Title: Insl3, Insulin-like 3 in Mus musculus [O09107]

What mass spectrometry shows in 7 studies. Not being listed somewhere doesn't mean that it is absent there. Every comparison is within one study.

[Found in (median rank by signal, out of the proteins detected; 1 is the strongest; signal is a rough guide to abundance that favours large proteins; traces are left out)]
* testis [no. 2100 of 7200 (2 studies, 2000 to 2300)]
* urine [no. 1200 of 2000 (1 study)]

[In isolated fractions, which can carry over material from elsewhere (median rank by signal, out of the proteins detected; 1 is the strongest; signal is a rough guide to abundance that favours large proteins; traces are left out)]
* blood serum, VLDL [no. 190 of 960 (1 study)]

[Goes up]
* blood serum of adult male C57BL/6JCrl mice | adenine-induced chronic kidney disease vs control diet, both vehicle-treated | 1.9-fold (n=5)
* testes of adult mice | Mov10l1 conditional knockout vs littermate control | 1.8-fold (n=5)
* testis of six-week-old male C57 mice | NHWD870 (4 mg/kg, 3 weeks) vs untreated | 1.5-fold (n=3)